# Succinate dehydrogenase/fumarate reductase iron-sulfur subunit (Fjoh_0675), Flavobacterium johnsoniae [A5FM51]

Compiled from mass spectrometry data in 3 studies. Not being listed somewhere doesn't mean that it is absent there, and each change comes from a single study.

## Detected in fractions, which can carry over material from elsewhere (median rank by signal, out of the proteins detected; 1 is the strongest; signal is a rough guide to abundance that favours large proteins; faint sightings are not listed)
- cultured cells, membranes | rank 76 of 1700 (2 studies, 54 to 99)
- cultured cells, outer membrane | rank 200 of 1800 (1 study)
- cultured cells, soluble fraction | rank 680 of 2400 (1 study)